# Oryza sativa LOC_Os10g31950 (acetyl-CoA C-acyltransferase)

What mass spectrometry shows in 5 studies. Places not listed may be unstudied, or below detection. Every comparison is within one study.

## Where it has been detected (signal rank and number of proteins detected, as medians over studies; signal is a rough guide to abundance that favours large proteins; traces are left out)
• leaf (Oryza sativa with Magnaporthe oryzae) | no. 170 of 2300 (1 study)
• shoot | no. 630 of 4300 (1 study)
• shoot (Oryza sativa with Rhizoctonia solani) | no. 640 of 4300 (1 study)
• leaf | no. 720 of 4500 (2 studies, 300 to 1100)
• anther | no. 850 of 2000 (1 study)

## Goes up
• leaves of greenhouse-grown Oryza sativa cv. Nipponbare plants; Schizotetranychus oryzae infestation vs control: 1.6-fold (n=3)